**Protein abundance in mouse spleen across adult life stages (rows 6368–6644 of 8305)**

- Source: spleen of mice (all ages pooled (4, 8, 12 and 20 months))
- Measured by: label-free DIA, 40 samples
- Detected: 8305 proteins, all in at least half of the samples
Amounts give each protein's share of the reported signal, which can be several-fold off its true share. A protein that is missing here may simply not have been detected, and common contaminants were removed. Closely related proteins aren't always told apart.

rank,gene,description,abundance (ppm)
6368,Kif3a,Kinesin-like protein KIF3A,4.9
6369,Nostrin,Nostrin,4.9
6370,Tcn2,Transcobalamin-2,4.9
6371,Zbtb1,Zinc finger and BTB domain-containing protein 1,4.9
6372,Tdp2,Tyrosyl-DNA phosphodiesterase 2,4.9
6373,Nab1,NGFI-A-binding protein 1,4.9
6374,Ipo8,Importin-8,4.8
6375,Zc3h12a,Endoribonuclease ZC3H12A,4.8
6376,Ank3,Ankyrin-3,4.8
6377,Rgl2,Ral guanine nucleotide dissociation stimulator-like 2,4.8
6378,Atp6ap2,Renin receptor,4.8
6379,Trip4,Activating signal cointegrator 1,4.8
6380,Dhx34,Probable ATP-dependent RNA helicase DHX34,4.8
6381,Nrp1,Neuropilin-1,4.8
6382,Vhl,von Hippel-Lindau disease tumor suppressor,4.8
6383,Ighv1-12,Immunoglobulin heavy variable V1-12,4.8
6384,Fam120c,Constitutive coactivator of PPAR-gamma-like protein 2,4.8
6385,Fmnl3,Formin-like protein 3,4.8
6386,Brms1,Breast cancer metastasis-suppressor 1 homolog,4.8
6387,Usp38,Ubiquitin carboxyl-terminal hydrolase 38,4.8
6388,Stard7,"StAR-related lipid transfer protein 7, mitochondrial",4.8
6389,Klrb1c,Killer cell lectin-like receptor subfamily B member 1C,4.8
6390,Pla2g4c,Cytosolic phospholipase A2 gamma,4.8
6391,Ccdc137,Coiled-coil domain-containing protein 137,4.8
6392,Sh3bp2,SH3 domain-binding protein 2,4.8
6393,B3gat3,Galactosylgalactosylxylosylprotein 3-beta-glucuronosyltransferase 3,4.8
6394,Tnfaip2,Tumor necrosis factor alpha-induced protein 2,4.8
6395,Tmem143,Transmembrane protein 143,4.8
6396,Ptgfrn,Prostaglandin F2 receptor negative regulator,4.8
6397,Coq8b,"Atypical kinase COQ8B, mitochondrial",4.8
6398,Atg2b,Autophagy-related protein 2 homolog B,4.8
6399,Dusp22,Dual specificity protein phosphatase 22,4.8
6400,Naa12,N-terminal amino-acid N(alpha)-acetyltransferase NatA,4.8
6401,Desi1,Desumoylating isopeptidase 1,4.8
6402,Tusc3,Dolichyl-diphosphooligosaccharide--protein glycosyltransferase subunit TUSC3,4.8
6403,Dalrd3,DALR anticodon-binding domain-containing protein 3,4.8
6404,Serinc1,Serine incorporator 1,4.8
6405,Znrf2,E3 ubiquitin-protein ligase ZNRF2,4.8
6406,Hltf,Helicase-like transcription factor,4.8
6407,Znf598,E3 ubiquitin-protein ligase ZNF598,4.8
6408,Trim24,Transcription intermediary factor 1-alpha,4.8
6409,D3Ertd751e,UPF0462 protein C4orf33 homolog,4.8
6410,Gna12,Guanine nucleotide-binding protein subunit alpha-12,4.8
6411,Reck,Reversion-inducing cysteine-rich protein with Kazal motifs,4.8
6412,Golm1,Golgi membrane protein 1,4.8
6413,Fas,Tumor necrosis factor receptor superfamily member 6,4.8
6414,Kdm1b,Lysine-specific histone demethylase 1B,4.7
6415,Gstm4,Glutathione S-transferase Mu 4,4.7
6416,Ezh1,Histone-lysine N-methyltransferase EZH1,4.7
6417,Acer3,Alkaline ceramidase 3,4.7
6418,Ttyh3,Protein tweety homolog 3,4.7
6419,Wdsub1,"WD repeat, SAM and U-box domain-containing protein 1",4.7
6420,Mapt,Microtubule-associated protein tau,4.7
6421,Rif1,Telomere-associated protein RIF1,4.7
6422,Mrtfb,Myocardin-related transcription factor B,4.7
6423,Zbtb20,Zinc finger and BTB domain-containing protein 20,4.7
6424,Nars2,Asparaginyl-tRNA synthetase,4.7
6425,Mob3c,MOB kinase activator 3C,4.7
6426,Polr2m,DNA-directed RNA polymerase II subunit GRINL1A,4.7
6427,Rfxap,Regulatory factor X-associated protein,4.7
6428,Crybg1,Crystallin beta-gamma domain-containing 1,4.7
6429,Usp32,Ubiquitin carboxyl-terminal hydrolase 32,4.7
6430,Rbpms2,RNA-binding protein with multiple splicing 2,4.7
6431,Abhd4,(Lyso)-N-acylphosphatidylethanolamine lipase,4.7
6432,Nsmce3,Non-structural maintenance of chromosomes element 3 homolog,4.7
6433,Jund,Transcription factor JunD,4.7
6434,Tank,TRAF family member-associated NF-kappa-B activator,4.7
6435,Pwwp2a,PWWP domain-containing protein 2A,4.7
6436,Snupn,Snurportin-1,4.7
6437,Clec7a,C-type lectin domain family 7 member A,4.7
6438,Mcm3ap,Germinal-center associated nuclear protein,4.7
6439,Bltp3b,Bridge-like lipid transfer protein family member 3B,4.7
6440,Zc3h7b,Zinc finger CCCH type-containing 7B,4.7
6441,Rnf25,E3 ubiquitin-protein ligase RNF25,4.7
6442,Ulk3,Serine/threonine-protein kinase ULK3,4.7
6443,Rmnd1,Required for meiotic nuclear division protein 1 homolog,4.7
6444,Ncoa2,Nuclear receptor coactivator 2,4.6
6445,Pot1,Protection of telomeres protein 1,4.6
6446,Ints12,Integrator complex subunit 12,4.6
6447,Inafm2,InaF motif-containing 2,4.6
6448,Arl5a,ADP-ribosylation factor-like protein 5A,4.6
6449,Prmt9,Protein arginine N-methyltransferase 9,4.6
6450,Fyttd1,UAP56-interacting factor,4.6
6451,Mocs2,Molybdopterin synthase sulfur carrier subunit,4.6
6452,Heca,"Hdc homolog, cell cycle regulator",4.6
6453,Nectin2,Nectin-2,4.6
6454,Mtss2,Protein MTSS 2,4.6
6455,Chac2,Putative glutathione-specific gamma-glutamylcyclotransferase 2,4.6
6456,Ids,Iduronate 2-sulfatase,4.6
6457,Siglec10,Sialic acid-binding Ig-like lectin 10,4.6
6458,Wdr45b,WD repeat domain phosphoinositide-interacting protein 3,4.6
6459,Acbd6,Acyl-CoA-binding domain-containing protein 6,4.6
6460,Timm17a,Mitochondrial import inner membrane translocase subunit Tim17-A,4.6
6461,Rnf170,E3 ubiquitin-protein ligase RNF170,4.6
6462,C1ra,Complement C1r-A subcomponent,4.6
6463,Mrpl42,Large ribosomal subunit protein mL42,4.6
6464,Tagln3,Transgelin-3,4.6
6465,Samd1,Sterile alpha motif domain-containing protein 1,4.6
6466,Akr1c6,Estradiol 17 beta-dehydrogenase 5,4.6
6467,Prdm2,"PR domain-containing 2, with ZNF domain",4.6
6468,Ak6,Adenylate kinase isoenzyme 6,4.6
6469,Cyp39a1,24-hydroxycholesterol 7-alpha-hydroxylase,4.6
6470,Cpm,Carboxypeptidase M,4.6
6471,Klhl6,Kelch-like protein 6,4.6
6472,Prodh,"Proline dehydrogenase 1, mitochondrial",4.6
6473,COA4,"Cytochrome c oxidase assembly factor 4 homolog, mitochondrial",4.6
6474,Jph2,Junctophilin-2,4.6
6475,Rrad,GTP-binding protein RAD,4.6
6476,Ap5s1,AP-5 complex subunit sigma-1,4.6
6477,Hira,Protein HIRA,4.6
6478,Dlg3,Disks large homolog 3,4.6
6479,Trub1,Pseudouridylate synthase TRUB1,4.6
6480,Xaf1,XIAP-associated factor 1,4.6
6481,Kcna3,Potassium voltage-gated channel subfamily A member 3,4.6
6482,Epb41l1,Band 4.1-like protein 1,4.6
6483,Surf2,Surfeit locus protein 2,4.5
6484,Igf1r,Insulin-like growth factor 1 receptor,4.5
6485,Lama4,Laminin subunit alpha-4,4.5
6486,Pcmtd2,Protein-L-isoaspartate O-methyltransferase domain-containing protein 2,4.5
6487,Bmi1,Polycomb complex protein BMI-1,4.5
6488,Srr,Serine racemase,4.5
6489,Hps1,BLOC-3 complex member HPS1,4.5
6490,Enah,Protein enabled homolog,4.5
6491,Tlk1,Serine/threonine-protein kinase tousled-like 1,4.5
6492,4930523C07Rik,RIKEN cDNA 4930523C07 gene,4.5
6493,Rbmx2,"RNA-binding motif protein, X-linked 2",4.5
6494,Cdyl2,Chromodomain Y-like protein 2,4.5
6495,Fry,Protein furry homolog,4.5
6496,Eva1b,Protein eva-1 homolog B,4.5
6497,Ddx51,ATP-dependent RNA helicase DDX51,4.5
6498,Kri1,Protein KRI1 homolog,4.5
6499,F8a1,40-kDa huntingtin-associated protein,4.5
6500,Dsp,Desmoplakin,4.5
6501,Taf9b,Transcription initiation factor TFIID subunit 9B,4.5
6502,Stim2,Stromal interaction molecule 2,4.5
6503,Chchd10,Coiled-coil-helix-coiled-coil-helix domain-containing 10,4.5
6504,Cpeb4,Cytoplasmic polyadenylation element-binding protein 4,4.5
6505,Dpys,Dihydropyrimidinase,4.5
6506,Znf318,Zinc finger protein 318,4.5
6507,Krit1,Krev interaction trapped protein 1,4.5
6508,Dhx40,Probable ATP-dependent RNA helicase DHX40,4.5
6509,Smad1,Mothers against decapentaplegic homolog 1,4.5
6510,Zfyve19,Abscission/NoCut checkpoint regulator,4.5
6511,Cryab,Alpha-crystallin B chain,4.5
6512,B3gnt8,"UDP-GlcNAc:betaGal beta-1,3-N-acetylglucosaminyltransferase 8",4.5
6513,Sys1,Protein SYS1 homolog,4.4
6514,Fat4,Protocadherin Fat 4,4.4
6515,Snx11,Sorting nexin-11,4.4
6516,Zcchc17,Zinc finger CCHC domain-containing protein 17,4.4
6517,Fam120b,Constitutive coactivator of peroxisome proliferator-activated receptor gamma,4.4
6518,Afg1l,AFG1-like ATPase,4.4
6519,Riok2,Serine/threonine-protein kinase RIO2,4.4
6520,Atg2a,Autophagy-related protein 2 homolog A,4.4
6521,Serpina10,Protein Z-dependent protease inhibitor,4.4
6522,Shprh,E3 ubiquitin-protein ligase SHPRH,4.4
6523,Eeig1,Early estrogen-induced gene 1 protein,4.4
6524,Acd,Adrenocortical dysplasia protein,4.4
6525,Prkab2,5'-AMP-activated protein kinase subunit beta-2,4.4
6526,Syde1,Rho GTPase-activating protein SYDE1,4.4
6527,Cpxm1,Probable carboxypeptidase X1,4.4
6528,Cst7,Cystatin-F,4.4
6529,Znf865,Zinc finger protein 865,4.4
6530,Traf7,E3 ubiquitin-protein ligase TRAF7,4.4
6531,Sat2,Thialysine N-epsilon-acetyltransferase,4.4
6532,Hirip3,HIRA-interacting protein 3,4.4
6533,Gtf2h1,General transcription factor IIH subunit 1,4.4
6534,Zhx1,Zinc fingers and homeoboxes protein 1,4.4
6535,Fars2,"Phenylalanine--tRNA ligase, mitochondrial",4.4
6536,Qsox2,Sulfhydryl oxidase 2,4.4
6537,Tmem41a,Transmembrane protein 41A,4.4
6538,Mfap5,Microfibrillar-associated protein 5,4.4
6539,Gls2,"Glutaminase liver isoform, mitochondrial",4.4
6540,Tnfaip3,Tumor necrosis factor alpha-induced protein 3,4.4
6541,Grk5,G protein-coupled receptor kinase 5,4.4
6542,Pak4,Serine/threonine-protein kinase PAK 4,4.4
6543,Mon1a,Vacuolar fusion protein MON1 homolog A,4.4
6544,Bad,Bcl2-associated agonist of cell death,4.4
6545,Aatk,Serine/threonine-protein kinase LMTK1,4.4
6546,Eif1b,Eukaryotic translation initiation factor 1b,4.4
6547,C8a,Complement component C8 alpha chain,4.4
6548,Grsf1,G-rich sequence factor 1,4.4
6549,Trim3,Tripartite motif-containing protein 3,4.4
6550,Gata1,Erythroid transcription factor,4.4
6551,Plpp6,Polyisoprenoid diphosphate/phosphate phosphohydrolase PLPP6,4.4
6552,Mphosph6,M-phase phosphoprotein 6,4.4
6553,Apoc4,Apolipoprotein C-IV,4.4
6554,Wfs1,Wolframin,4.4
6555,Cmc1,COX assembly mitochondrial protein homolog,4.4
6556,2310022A10Rik,RIKEN cDNA 2310022A10 gene,4.4
6557,Slc25a17,Peroxisomal membrane protein PMP34,4.4
6558,Ndufaf1,"Complex I intermediate-associated protein 30, mitochondrial",4.4
6559,Ces1b,Carboxylic ester hydrolase,4.4
6560,Smg5,Nonsense-mediated mRNA decay factor SMG5,4.3
6561,Fastkd2,"FAST kinase domain-containing protein 2, mitochondrial",4.3
6562,Kbtbd2,Kelch repeat and BTB domain-containing protein 2,4.3
6563,Chst3,Carbohydrate sulfotransferase 3,4.3
6564,Ahsa2,Activator of 90 kDa heat shock protein ATPase homolog 2,4.3
6565,Tcf20,Transcription factor 20,4.3
6566,Gemin4,Gem (Nuclear organelle) associated protein 4,4.3
6567,Yju2,Splicing factor YJU2,4.3
6568,B3galt6,"Beta-1,3-galactosyltransferase 6",4.3
6569,Kif23,Kinesin-like protein KIF23,4.3
6570,Tmem167b,Protein kish-B,4.3
6571,Cars2,"Probable cysteine--tRNA ligase, mitochondrial",4.3
6572,Mfap2,Microfibrillar-associated protein 2,4.3
6573,Cd274,Programmed cell death 1 ligand 1,4.3
6574,Abhd17a,Alpha/beta hydrolase domain-containing protein 17A,4.3
6575,Tmem134,Transmembrane protein 134,4.3
6576,Nrbf2,Nuclear receptor-binding factor 2,4.3
6577,Stk25,Serine/threonine-protein kinase 25,4.3
6578,Sppl2a,Signal peptide peptidase-like 2A,4.3
6579,Mpl,Thrombopoietin receptor,4.3
6580,Plekha1,Pleckstrin homology domain-containing family A member 1,4.3
6581,Ugcg,Ceramide glucosyltransferase,4.3
6582,Irak1,Interleukin-1 receptor-associated kinase 1,4.3
6583,Bnip3l,BCL2/adenovirus E1B 19 kDa protein-interacting protein 3-like,4.3
6584,Gabpb2,GA-binding protein subunit beta-2,4.3
6585,Chil4,Chitinase-like protein 4,4.3
6586,Sectm1a,Secreted and transmembrane protein 1A,4.3
6587,Mcur1,Mitochondrial calcium uniporter regulator 1,4.3
6588,Lama2,Laminin subunit alpha-2,4.3
6589,Tmed8,Protein TMED8,4.3
6590,Lztr1,Leucine-zipper-like transcriptional regulator 1,4.3
6591,Xylb,Xylulose kinase,4.3
6592,Smim8,Small integral membrane protein 8,4.3
6593,Zc3h12d,Probable ribonuclease ZC3H12D,4.3
6594,Ncald,Neurocalcin-delta,4.3
6595,Timmdc1,"Complex I assembly factor TIMMDC1, mitochondrial",4.3
6596,Elp6,Elongator complex protein 6,4.3
6597,Rnf121,E3 ubiquitin ligase Rnf121,4.3
6598,Tceanc2,Transcription elongation factor A N-terminal and central domain-containing protein 2,4.2
6599,Mettl23,Histone-arginine methyltransferase METTL23,4.2
6600,Tmem175,Endosomal/lysosomal proton channel TMEM175,4.2
6601,Pnpla6,Patatin-like phospholipase domain-containing protein 6,4.2
6602,Tmem263,Transmembrane protein 263,4.2
6603,Mxra7,Matrix-remodeling-associated protein 7,4.2
6604,Gbp4,Guanylate-binding protein 4,4.2
6605,Mpg,DNA-3-methyladenine glycosylase,4.2
6606,Fam210b,"Protein FAM210B, mitochondrial",4.2
6607,Q80X32,UPF0461 protein C5orf24 homolog,4.2
6608,Atp2a1,Sarcoplasmic/endoplasmic reticulum calcium ATPase 1,4.2
6609,Ghdc,GH3 domain-containing protein,4.2
6610,Map1b,Microtubule-associated protein 1B,4.2
6611,Lss,Lanosterol synthase,4.2
6612,Enpp5,Ectonucleotide pyrophosphatase/phosphodiesterase family member 5,4.2
6613,Csnk1g1,Casein kinase I isoform gamma-1,4.2
6614,Znf740,Zinc finger protein 740,4.2
6615,Rnpc3,RNA-binding region-containing protein 3,4.2
6616,Taf1,Transcription initiation factor TFIID subunit 1,4.2
6617,Ccdc71l,Coiled-coil domain-containing 71-like,4.2
6618,Hps6,BLOC-2 complex member HPS6,4.2
6619,Sdcbp2,Syntenin-2,4.2
6620,Npr2,Atrial natriuretic peptide receptor 2,4.2
6621,Txndc11,Thioredoxin domain-containing protein 11,4.2
6622,Myo3b,Myosin-IIIb,4.2
6623,Pdp2,"[Pyruvate dehydrogenase [acetyl-transferring]]-phosphatase 2, mitochondrial",4.2
6624,Pop4,Ribonuclease P protein subunit p29,4.2
6625,Cuedc2,CUE domain-containing protein 2,4.2
6626,Pnpla2,Patatin-like phospholipase domain-containing protein 2,4.2
6627,Ncapd3,Condensin-2 complex subunit D3,4.2
6628,Hsd17b7,3-keto-steroid reductase/17-beta-hydroxysteroid dehydrogenase 7,4.2
6629,Map3k4,Mitogen-activated protein kinase kinase kinase 4,4.2
6630,Srpk2,SRSF protein kinase 2,4.2
6631,L2hgdh,"L-2-hydroxyglutarate dehydrogenase, mitochondrial",4.2
6632,Slc25a19,Mitochondrial thiamine pyrophosphate carrier,4.2
6633,Mtres1,Mitochondrial transcription rescue factor 1,4.2
6634,Abcb8,Mitochondrial potassium channel ATP-binding subunit,4.2
6635,Glt8d1,Glycosyltransferase 8 domain-containing protein 1,4.2
6636,St3gal1,"CMP-N-acetylneuraminate-beta-galactosamide-alpha-2,3-sialyltransferase 1",4.2
6637,Wars2,"Tryptophan--tRNA ligase, mitochondrial",4.2
6638,Cmtm3,CKLF-like MARVEL transmembrane domain-containing protein 3,4.2
6639,Arhgap12,Rho GTPase-activating protein 12,4.2
6640,Igfals,Insulin-like growth factor-binding protein complex acid labile subunit,4.2
6641,Fam3a,Protein FAM3A,4.2
6642,Akap9,A-kinase anchor protein 9,4.2
6643,Ccl6,C-C motif chemokine 6,4.2
6644,Irak2,Interleukin-1 receptor-associated kinase-like 2,4.2